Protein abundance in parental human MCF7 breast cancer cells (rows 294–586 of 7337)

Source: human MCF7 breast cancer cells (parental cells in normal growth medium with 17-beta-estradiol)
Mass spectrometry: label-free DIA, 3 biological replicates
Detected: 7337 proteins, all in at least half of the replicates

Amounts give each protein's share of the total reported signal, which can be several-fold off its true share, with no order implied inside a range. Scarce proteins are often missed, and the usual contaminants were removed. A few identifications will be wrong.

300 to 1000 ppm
{"Gene": "ABCE1", "Protein name": "ATP-binding cassette sub-family E member 1"}
{"Gene": "ACO2", "Protein name": "Aconitate hydratase, mitochondrial"}
{"Gene": "ACOT7", "Protein name": "Cytosolic acyl coenzyme A thioester hydrolase"}
{"Gene": "ACP1", "Protein name": "Low molecular weight phosphotyrosine protein phosphatase"}
{"Gene": "ADH5", "Protein name": "Alcohol dehydrogenase class-3"}
{"Gene": "ADRM1", "Protein name": "Proteasomal ubiquitin receptor ADRM1"}
{"Gene": "AIMP2", "Protein name": "Aminoacyl tRNA synthase complex-interacting multifunctional protein 2"}
{"Gene": "AK2", "Protein name": "Adenylate kinase 2, mitochondrial"}
{"Gene": "ALDH18A1", "Protein name": "Delta-1-pyrroline-5-carboxylate synthase"}
{"Gene": "ALYREF", "Protein name": "THO complex subunit 4"}
{"Gene": "ANXA7", "Protein name": "Annexin A7"}
{"Gene": "APEX1", "Protein name": "DNA repair nuclease/redox regulator APEX1"}
{"Gene": "ARCN1", "Protein name": "Coatomer subunit delta"}
{"Gene": "ARPC4", "Protein name": "Actin-related protein 2/3 complex subunit 4"}
{"Gene": "ATP1A1", "Protein name": "Sodium/potassium-transporting ATPase subunit alpha-1"}
{"Gene": "ATP5F1C", "Protein name": "ATP synthase F(1) complex subunit gamma, mitochondrial"}
{"Gene": "ATP5ME", "Protein name": "ATP synthase F(0) complex subunit e, mitochondrial"}
{"Gene": "ATP5MG", "Protein name": "ATP synthase F(0) complex subunit g, mitochondrial"}
{"Gene": "ATP5PD", "Protein name": "ATP synthase peripheral stalk subunit d, mitochondrial"}
{"Gene": "ATP5PO", "Protein name": "ATP synthase peripheral stalk subunit OSCP, mitochondrial"}
{"Gene": "BLVRA", "Protein name": "Biliverdin reductase A"}
{"Gene": "BLVRB", "Protein name": "Flavin reductase (NADPH)"}
{"Gene": "BORCS5", "Protein name": "BLOC-1-related complex subunit 5"}
{"Gene": "BSG", "Protein name": "Basigin"}
{"Gene": "BTF3", "Protein name": "Transcription factor BTF3"}
{"Gene": "CAD", "Protein name": "Multifunctional protein CAD"}
{"Gene": "CAND1", "Protein name": "Cullin-associated NEDD8-dissociated protein 1"}
{"Gene": "CAP1", "Protein name": "Adenylyl cyclase-associated protein 1"}
{"Gene": "CAPRIN1", "Protein name": "Caprin-1"}
{"Gene": "CAPZA1", "Protein name": "F-actin-capping protein subunit alpha-1"}
{"Gene": "CAPZB", "Protein name": "F-actin-capping protein subunit beta"}
{"Gene": "CBR1", "Protein name": "Carbonyl reductase [NADPH] 1"}
{"Gene": "CBX1", "Protein name": "Chromobox protein homolog 1"}
{"Gene": "CBX3", "Protein name": "Chromobox protein homolog 3"}
{"Gene": "CDC37", "Protein name": "Hsp90 co-chaperone Cdc37"}
{"Gene": "CDC42", "Protein name": "Cell division control protein 42 homolog"}
{"Gene": "CIRBP", "Protein name": "Cold-inducible RNA-binding protein"}
{"Gene": "CNDP2", "Protein name": "Cytosolic non-specific dipeptidase"}
{"Gene": "COPA", "Protein name": "Coatomer subunit alpha"}
{"Gene": "COX4I1", "Protein name": "Cytochrome c oxidase subunit 4 isoform 1, mitochondrial"}
{"Gene": "COX6C", "Protein name": "Cytochrome c oxidase subunit 6C"}
{"Gene": "CPNE3", "Protein name": "Copine-3"}
{"Gene": "CRABP2", "Protein name": "Cellular retinoic acid-binding protein 2"}
{"Gene": "CRIP2", "Protein name": "Cysteine-rich protein 2"}
{"Gene": "CSDE1", "Protein name": "Cold shock domain-containing protein E1"}
{"Gene": "CSRP1", "Protein name": "Cysteine and glycine-rich protein 1"}
{"Gene": "CTTN", "Protein name": "Src substrate cortactin"}
{"Gene": "CYC1", "Protein name": "Cytochrome c1, heme protein, mitochondrial"}
{"Gene": "DARS1", "Protein name": "Aspartate--tRNA ligase, cytoplasmic"}
{"Gene": "DCTN2", "Protein name": "Dynactin subunit 2"}
{"Gene": "DCXR", "Protein name": "L-xylulose reductase"}
{"Gene": "DDB1", "Protein name": "DNA damage-binding protein 1"}
{"Gene": "DDOST", "Protein name": "Dolichyl-diphosphooligosaccharide--protein glycosyltransferase 48 kDa subunit"}
{"Gene": "DDT", "Protein name": "D-dopachrome decarboxylase"}
{"Gene": "DDX1", "Protein name": "ATP-dependent RNA helicase DDX1"}
{"Gene": "DDX21", "Protein name": "Nucleolar RNA helicase 2"}
{"Gene": "DDX39B", "Protein name": "Spliceosome RNA helicase DDX39B"}
{"Gene": "DDX3X", "Protein name": "ATP-dependent RNA helicase DDX3X"}
{"Gene": "DDX6", "Protein name": "Probable ATP-dependent RNA helicase DDX6"}
{"Gene": "DECR1", "Protein name": "2,4-dienoyl-CoA reductase [(3E)-enoyl-CoA-producing], mitochondrial"}
{"Gene": "DEK", "Protein name": "Protein DEK"}
{"Gene": "DLD", "Protein name": "Dihydrolipoyl dehydrogenase, mitochondrial"}
{"Gene": "DLST", "Protein name": "Dihydrolipoyllysine-residue succinyltransferase component of 2-oxoglutarate dehydrogenase complex, mitochondrial"}
{"Gene": "DNAJA1", "Protein name": "DnaJ homolog subfamily A member 1"}
{"Gene": "DPP3", "Protein name": "Dipeptidyl peptidase 3"}
{"Gene": "DUT", "Protein name": "Deoxyuridine 5'-triphosphate nucleotidohydrolase, mitochondrial"}
{"Gene": "ECHS1", "Protein name": "Enoyl-CoA hydratase, mitochondrial"}
{"Gene": "EDF1", "Protein name": "Endothelial differentiation-related factor 1"}
{"Gene": "EEF1A2", "Protein name": "Elongation factor 1-alpha 2"}
{"Gene": "EIF2S3", "Protein name": "Eukaryotic translation initiation factor 2 subunit 3"}
{"Gene": "EIF3A", "Protein name": "Eukaryotic translation initiation factor 3 subunit A"}
{"Gene": "EIF3B", "Protein name": "Eukaryotic translation initiation factor 3 subunit B"}
{"Gene": "EIF3F", "Protein name": "Eukaryotic translation initiation factor 3 subunit F"}
{"Gene": "EIF3G", "Protein name": "Eukaryotic translation initiation factor 3 subunit G"}
{"Gene": "EIF4B", "Protein name": "Eukaryotic translation initiation factor 4B"}
{"Gene": "EIF4G1", "Protein name": "Eukaryotic translation initiation factor 4 gamma 1"}
{"Gene": "EIF5", "Protein name": "Eukaryotic translation initiation factor 5"}
{"Gene": "ELAVL1", "Protein name": "ELAV-like protein 1"}
{"Gene": "ELOB", "Protein name": "Elongin-B"}
{"Gene": "EPCAM", "Protein name": "Epithelial cell adhesion molecule"}
{"Gene": "ERH", "Protein name": "Enhancer of rudimentary homolog"}
{"Gene": "ESYT1", "Protein name": "Extended synaptotagmin-1"}
{"Gene": "ETFA", "Protein name": "Electron transfer flavoprotein subunit alpha, mitochondrial"}
{"Gene": "ETFB", "Protein name": "Electron transfer flavoprotein subunit beta"}
{"Gene": "FBP1", "Protein name": "Fructose-1,6-bisphosphatase 1"}
{"Gene": "FDPS", "Protein name": "Farnesyl pyrophosphate synthase"}
{"Gene": "FDXR", "Protein name": "NADPH:adrenodoxin oxidoreductase, mitochondrial"}
{"Gene": "FKBP1A", "Protein name": "Peptidyl-prolyl cis-trans isomerase FKBP1A"}
{"Gene": "FLNA", "Protein name": "Filamin-A"}
{"Gene": "FUBP1", "Protein name": "Far upstream element-binding protein 1"}
{"Gene": "FUS", "Protein name": "RNA-binding protein FUS"}
{"Gene": "G3BP1", "Protein name": "Ras GTPase-activating protein-binding protein 1"}
{"Gene": "GART", "Protein name": "Trifunctional purine biosynthetic protein adenosine-3"}
{"Gene": "GLOD4", "Protein name": "Glyoxalase domain-containing protein 4"}
{"Gene": "GLRX3", "Protein name": "Glutaredoxin-3"}
{"Gene": "GMPS", "Protein name": "GMP synthase [glutamine-hydrolyzing]"}
{"Gene": "GOT1", "Protein name": "Aspartate aminotransferase, cytoplasmic"}
{"Gene": "GOT2", "Protein name": "Aspartate aminotransferase, mitochondrial"}
{"Gene": "GTF2F2", "Protein name": "General transcription factor IIF subunit 2"}
{"Gene": "GTF2I", "Protein name": "General transcription factor II-I"}
{"Gene": "H1-0", "Protein name": "Histone H1.0"}
{"Gene": "H1-10", "Protein name": "Histone H1.10"}
{"Gene": "H1-2", "Protein name": "Histone H1.2"}
{"Gene": "H1-4", "Protein name": "Histone H1.4"}
{"Gene": "H2AC21", "Protein name": "Histone H2A type 2-B"}
{"Gene": "HADH", "Protein name": "Hydroxyacyl-coenzyme A dehydrogenase, mitochondrial"}
{"Gene": "HADHB", "Protein name": "Trifunctional enzyme subunit beta, mitochondrial"}
{"Gene": "HARS1", "Protein name": "Histidine--tRNA ligase, cytoplasmic"}
{"Gene": "HDGF", "Protein name": "Hepatoma-derived growth factor"}
{"Gene": "HINT1", "Protein name": "Adenosine 5'-monophosphoramidase HINT1"}
{"Gene": "HK1", "Protein name": "Hexokinase-1"}
{"Gene": "HMGB3", "Protein name": "High mobility group protein B3"}
{"Gene": "HNRNPA0", "Protein name": "Heterogeneous nuclear ribonucleoprotein A0"}
{"Gene": "HNRNPA1", "Protein name": "Heterogeneous nuclear ribonucleoprotein A1"}
{"Gene": "HNRNPDL", "Protein name": "Heterogeneous nuclear ribonucleoprotein D-like"}
{"Gene": "HNRNPH3", "Protein name": "Heterogeneous nuclear ribonucleoprotein H3"}
{"Gene": "HNRNPR", "Protein name": "Heterogeneous nuclear ribonucleoprotein R"}
{"Gene": "HNRNPUL2", "Protein name": "Heterogeneous nuclear ribonucleoprotein U-like protein 2"}
{"Gene": "HSD17B10", "Protein name": "3-hydroxyacyl-CoA dehydrogenase type-2"}
{"Gene": "HSP90AB2P", "Protein name": "Putative heat shock protein HSP 90-beta 2"}
{"Gene": "HSPA4", "Protein name": "Heat shock 70 kDa protein 4"}
{"Gene": "HSPB8", "Protein name": "Heat shock protein beta-8"}
{"Gene": "HUWE1", "Protein name": "E3 ubiquitin-protein ligase HUWE1"}
{"Gene": "HYOU1", "Protein name": "Hypoxia up-regulated protein 1"}
{"Gene": "IARS1", "Protein name": "Isoleucine--tRNA ligase, cytoplasmic"}
{"Gene": "IDE", "Protein name": "Insulin-degrading enzyme"}
{"Gene": "IDH2", "Protein name": "Isocitrate dehydrogenase [NADP], mitochondrial"}
{"Gene": "IDI1", "Protein name": "Isopentenyl-diphosphate Delta-isomerase 1"}
{"Gene": "ILF2", "Protein name": "Interleukin enhancer-binding factor 2"}
{"Gene": "ILF3", "Protein name": "Interleukin enhancer-binding factor 3"}
{"Gene": "IMPDH2", "Protein name": "Inosine-5'-monophosphate dehydrogenase 2"}
{"Gene": "IPO4", "Protein name": "Importin-4"}
{"Gene": "ISG15", "Protein name": "Ubiquitin-like protein ISG15"}
{"Gene": "JPT2", "Protein name": "Jupiter microtubule associated homolog 2"}
{"Gene": "KARS1", "Protein name": "Lysine--tRNA ligase"}
{"Gene": "KHDRBS1", "Protein name": "KH domain-containing, RNA-binding, signal transduction-associated protein 1"}
{"Gene": "LAMP2", "Protein name": "Lysosome-associated membrane glycoprotein 2"}
{"Gene": "LAP3", "Protein name": "Cytosol aminopeptidase"}
{"Gene": "LMAN2", "Protein name": "Vesicular integral-membrane protein VIP36"}
{"Gene": "LTA4H", "Protein name": "Leukotriene A-4 hydrolase"}
{"Gene": "MAPRE1", "Protein name": "Microtubule-associated protein RP/EB family member 1"}
{"Gene": "MAT2A", "Protein name": "S-adenosylmethionine synthase isoform type-2"}
{"Gene": "MATR3", "Protein name": "Matrin-3"}
{"Gene": "MCM2", "Protein name": "DNA replication licensing factor MCM2"}
{"Gene": "MCM3", "Protein name": "DNA replication licensing factor MCM3"}
{"Gene": "MCM5", "Protein name": "DNA replication licensing factor MCM5"}
{"Gene": "MCM6", "Protein name": "DNA replication licensing factor MCM6"}
{"Gene": "MOCS2", "Protein name": "Molybdopterin synthase catalytic subunit"}
{"Gene": "MRPL12", "Protein name": "Large ribosomal subunit protein bL12m"}
{"Gene": "MRPS27", "Protein name": "Small ribosomal subunit protein mS27"}
{"Gene": "MT-CO2", "Protein name": "Cytochrome c oxidase subunit 2"}
{"Gene": "MTCL2", "Protein name": "Microtubule cross-linking factor 2"}
{"Gene": "MTPN", "Protein name": "Myotrophin"}
{"Gene": "MYBBP1A", "Protein name": "Myb-binding protein 1A"}
{"Gene": "MYH9", "Protein name": "Myosin-9"}
{"Gene": "NARS1", "Protein name": "Asparagine--tRNA ligase, cytoplasmic"}
{"Gene": "NASP", "Protein name": "Nuclear autoantigenic sperm protein"}
{"Gene": "NDUFA4", "Protein name": "Cytochrome c oxidase subunit NDUFA4"}
{"Gene": "NEDD8", "Protein name": "Ubiquitin-like protein NEDD8"}
{"Gene": "NPEPPS", "Protein name": "Puromycin-sensitive aminopeptidase"}
{"Gene": "NPM3", "Protein name": "Nucleoplasmin-3"}
{"Gene": "NUCKS1", "Protein name": "Nuclear ubiquitous casein and cyclin-dependent kinase substrate 1"}
{"Gene": "NUDT21", "Protein name": "Cleavage and polyadenylation specificity factor subunit 5"}
{"Gene": "NUTF2", "Protein name": "Nuclear transport factor 2"}
{"Gene": "OAT", "Protein name": "Ornithine aminotransferase, mitochondrial"}
{"Gene": "OLA1", "Protein name": "Obg-like ATPase 1"}
{"Gene": "OTUB1", "Protein name": "Ubiquitin thioesterase OTUB1"}
{"Gene": "PABPC4", "Protein name": "Polyadenylate-binding protein 4"}
{"Gene": "PABPN1", "Protein name": "Polyadenylate-binding protein 2"}
{"Gene": "PAFAH1B2", "Protein name": "Platelet-activating factor acetylhydrolase IB subunit alpha2"}
{"Gene": "PAFAH1B3", "Protein name": "Platelet-activating factor acetylhydrolase IB subunit alpha1"}
{"Gene": "PDIA4", "Protein name": "Protein disulfide-isomerase A4"}
{"Gene": "PFKL", "Protein name": "ATP-dependent 6-phosphofructokinase, liver type"}
{"Gene": "PFKP", "Protein name": "ATP-dependent 6-phosphofructokinase, platelet type"}
{"Gene": "PFN2", "Protein name": "Profilin-2"}
{"Gene": "PHKA1", "Protein name": "Phosphorylase b kinase regulatory subunit alpha, skeletal muscle isoform"}
{"Gene": "PNP", "Protein name": "Purine nucleoside phosphorylase"}
{"Gene": "PPP1CA", "Protein name": "Serine/threonine-protein phosphatase PP1-alpha catalytic subunit"}
{"Gene": "PPP2R1A", "Protein name": "Serine/threonine-protein phosphatase 2A 65 kDa regulatory subunit A alpha isoform"}
{"Gene": "PRDX4", "Protein name": "Peroxiredoxin-4"}
{"Gene": "PRKCSH", "Protein name": "Glucosidase 2 subunit beta"}
{"Gene": "PRKDC", "Protein name": "DNA-dependent protein kinase catalytic subunit"}
{"Gene": "PRMT5", "Protein name": "Protein arginine N-methyltransferase 5"}
{"Gene": "PRPF19", "Protein name": "Pre-mRNA-processing factor 19"}
{"Gene": "PRPF8", "Protein name": "Pre-mRNA-processing-splicing factor 8"}
{"Gene": "PSMA2", "Protein name": "Proteasome subunit alpha type-2"}
{"Gene": "PSMA5", "Protein name": "Proteasome subunit alpha type-5"}
{"Gene": "PSMA7", "Protein name": "Proteasome subunit alpha type-7"}
{"Gene": "PSMB1", "Protein name": "Proteasome subunit beta type-1"}
{"Gene": "PSMB2", "Protein name": "Proteasome subunit beta type-2"}
{"Gene": "PSMB3", "Protein name": "Proteasome subunit beta type-3"}
{"Gene": "PSMB4", "Protein name": "Proteasome subunit beta type-4"}
{"Gene": "PSMB5", "Protein name": "Proteasome subunit beta type-5"}
{"Gene": "PSMB7", "Protein name": "Proteasome subunit beta type-7"}
{"Gene": "PSMC1", "Protein name": "26S proteasome regulatory subunit 4"}
{"Gene": "PSMC3", "Protein name": "26S proteasome regulatory subunit 6A"}
{"Gene": "PSMC5", "Protein name": "26S proteasome regulatory subunit 8"}
{"Gene": "PSMC6", "Protein name": "26S proteasome regulatory subunit 10B"}
{"Gene": "PSMD11", "Protein name": "26S proteasome non-ATPase regulatory subunit 11"}
{"Gene": "PSMD13", "Protein name": "26S proteasome non-ATPase regulatory subunit 13"}
{"Gene": "PSMD14", "Protein name": "26S proteasome non-ATPase regulatory subunit 14"}
{"Gene": "PSMD4", "Protein name": "26S proteasome non-ATPase regulatory subunit 4"}
{"Gene": "PSMD6", "Protein name": "26S proteasome non-ATPase regulatory subunit 6"}
{"Gene": "PSMD8", "Protein name": "26S proteasome non-ATPase regulatory subunit 8"}
{"Gene": "PSME2", "Protein name": "Proteasome activator complex subunit 2"}
{"Gene": "PSME3", "Protein name": "Proteasome activator complex subunit 3"}
{"Gene": "PTBP1", "Protein name": "Polypyrimidine tract-binding protein 1"}
{"Gene": "PTMS", "Protein name": "Parathymosin"}
{"Gene": "PUF60", "Protein name": "Poly(U)-binding-splicing factor PUF60"}
{"Gene": "PYCR1", "Protein name": "Pyrroline-5-carboxylate reductase 1, mitochondrial"}
{"Gene": "RAB1B", "Protein name": "Ras-related protein Rab-1B"}
{"Gene": "RAB43", "Protein name": "Ras-related protein Rab-43"}
{"Gene": "RAD23B", "Protein name": "UV excision repair protein RAD23 homolog B"}
{"Gene": "RARS1", "Protein name": "Arginine--tRNA ligase, cytoplasmic"}
{"Gene": "RBM8A", "Protein name": "RNA-binding protein 8A"}
{"Gene": "RBMX", "Protein name": "RNA-binding motif protein, X chromosome"}
{"Gene": "RCC1", "Protein name": "Regulator of chromosome condensation"}
{"Gene": "RCC2", "Protein name": "Protein RCC2"}
{"Gene": "REEP5", "Protein name": "Receptor expression-enhancing protein 5"}
{"Gene": "RIGI", "Protein name": "Antiviral innate immune response receptor RIG-I"}
{"Gene": "RNH1", "Protein name": "Ribonuclease inhibitor"}
{"Gene": "RPL36", "Protein name": "Large ribosomal subunit protein eL36"}
{"Gene": "RPL37A", "Protein name": "Large ribosomal subunit protein eL43"}
{"Gene": "RPS15", "Protein name": "Small ribosomal subunit protein uS19"}
{"Gene": "RPS26", "Protein name": "Small ribosomal subunit protein eS26"}
{"Gene": "RPS27", "Protein name": "Small ribosomal subunit protein eS27"}
{"Gene": "RPS27A", "Protein name": "Ubiquitin-ribosomal protein eS31 fusion protein"}
{"Gene": "RPS29", "Protein name": "Small ribosomal subunit protein uS14"}
{"Gene": "RPS6KB1", "Protein name": "Ribosomal protein S6 kinase beta-1"}
{"Gene": "RTRAF", "Protein name": "RNA transcription, translation and transport factor protein"}
{"Gene": "S100A10", "Protein name": "Protein S100-A10"}
{"Gene": "SARS1", "Protein name": "Serine--tRNA ligase, cytoplasmic"}
{"Gene": "SEPTIN2", "Protein name": "Septin-2"}
{"Gene": "SEPTIN9", "Protein name": "Septin-9"}
{"Gene": "SERBP1", "Protein name": "SERPINE1 mRNA-binding protein 1"}
{"Gene": "SET", "Protein name": "Protein SET"}
{"Gene": "SF3B1", "Protein name": "Splicing factor 3B subunit 1"}
{"Gene": "SF3B2", "Protein name": "Splicing factor 3B subunit 2"}
{"Gene": "SF3B3", "Protein name": "Splicing factor 3B subunit 3"}
{"Gene": "SFXN1", "Protein name": "Sideroflexin-1"}
{"Gene": "SKP1", "Protein name": "S-phase kinase-associated protein 1"}
{"Gene": "SLC1A5", "Protein name": "Neutral amino acid transporter B(0)"}
{"Gene": "SLC25A24", "Protein name": "Mitochondrial adenyl nucleotide antiporter SLC25A24"}
{"Gene": "SLC25A6", "Protein name": "ADP/ATP translocase 3"}
{"Gene": "SLIRP", "Protein name": "SRA stem-loop-interacting RNA-binding protein, mitochondrial"}
{"Gene": "SND1", "Protein name": "Staphylococcal nuclease domain-containing protein 1"}
{"Gene": "SNRNP70", "Protein name": "U1 small nuclear ribonucleoprotein 70 kDa"}
{"Gene": "SNRPD1", "Protein name": "Small nuclear ribonucleoprotein Sm D1"}
{"Gene": "SNRPE", "Protein name": "Small nuclear ribonucleoprotein E"}
{"Gene": "SNRPF", "Protein name": "Small nuclear ribonucleoprotein F"}
{"Gene": "SNRPGP15/SNRPG", "Protein name": "Putative small nuclear ribonucleoprotein G-like protein 15"}
{"Gene": "SRM", "Protein name": "Spermidine synthase"}
{"Gene": "SRP14", "Protein name": "Signal recognition particle 14 kDa protein"}
{"Gene": "SRSF1", "Protein name": "Serine/arginine-rich splicing factor 1"}
{"Gene": "SSB", "Protein name": "Lupus La protein"}
{"Gene": "SSBP1", "Protein name": "Single-stranded DNA-binding protein, mitochondrial"}
{"Gene": "SSRP1", "Protein name": "FACT complex subunit SSRP1"}
{"Gene": "STAT1", "Protein name": "Signal transducer and activator of transcription 1-alpha/beta"}
{"Gene": "STOML2", "Protein name": "Stomatin-like protein 2, mitochondrial"}
{"Gene": "SUGT1", "Protein name": "Protein SGT1 homolog"}
{"Gene": "TAGLN2", "Protein name": "Transgelin-2"}
{"Gene": "TFRC", "Protein name": "Transferrin receptor protein 1"}
{"Gene": "TMED10", "Protein name": "Transmembrane emp24 domain-containing protein 10"}
{"Gene": "TMED9", "Protein name": "Transmembrane emp24 domain-containing protein 9"}
{"Gene": "TMX1", "Protein name": "Thioredoxin-related transmembrane protein 1"}
{"Gene": "TOMM40", "Protein name": "Mitochondrial import receptor subunit TOM40 homolog"}
{"Gene": "TOP1", "Protein name": "DNA topoisomerase 1"}
{"Gene": "TP53BP2", "Protein name": "Apoptosis-stimulating of p53 protein 2"}
{"Gene": "TPM4", "Protein name": "Tropomyosin alpha-4 chain"}
{"Gene": "TRA2B", "Protein name": "Transformer-2 protein homolog beta"}
{"Gene": "TSFM", "Protein name": "Elongation factor Ts, mitochondrial"}
{"Gene": "TUBB4A", "Protein name": "Tubulin beta-4A chain"}
{"Gene": "TXNL1", "Protein name": "Thioredoxin-like protein 1"}
{"Gene": "U2AF2", "Protein name": "Splicing factor U2AF 65 kDa subunit"}
{"Gene": "U2SURP", "Protein name": "U2 snRNP-associated SURP motif-containing protein"}
{"Gene": "UBE2G1", "Protein name": "Ubiquitin-conjugating enzyme E2 G1"}
{"Gene": "UBE2I", "Protein name": "SUMO-conjugating enzyme UBC9"}
{"Gene": "UBE2K", "Protein name": "Ubiquitin-conjugating enzyme E2 K"}
{"Gene": "UBE2M", "Protein name": "NEDD8-conjugating enzyme Ubc12"}
{"Gene": "UBE2N", "Protein name": "Ubiquitin-conjugating enzyme E2 N"}
{"Gene": "UQCRB", "Protein name": "Cytochrome b-c1 complex subunit 7"}
{"Gene": "UQCRC1", "Protein name": "Cytochrome b-c1 complex subunit 1, mitochondrial"}
{"Gene": "USP14", "Protein name": "Ubiquitin carboxyl-terminal hydrolase 14"}
{"Gene": "USP5", "Protein name": "Ubiquitin carboxyl-terminal hydrolase 5"}
{"Gene": "VAT1", "Protein name": "Synaptic vesicle membrane protein VAT-1 homolog"}
{"Gene": "VDAC3", "Protein name": "Non-selective voltage-gated ion channel VDAC3"}
{"Gene": "VPS35", "Protein name": "Vacuolar protein sorting-associated protein 35"}
{"Gene": "WARS1", "Protein name": "Tryptophan--tRNA ligase, cytoplasmic"}
{"Gene": "WDR77", "Protein name": "Methylosome protein WDR77"}
{"Gene": "XRCC6", "Protein name": "X-ray repair cross-complementing protein 6"}
{"Gene": "YARS1", "Protein name": "Tyrosine--tRNA ligase, cytoplasmic"}
{"Gene": "YWHAG", "Protein name": "14-3-3 protein gamma"}
{"Gene": "YWHAH", "Protein name": "14-3-3 protein eta"}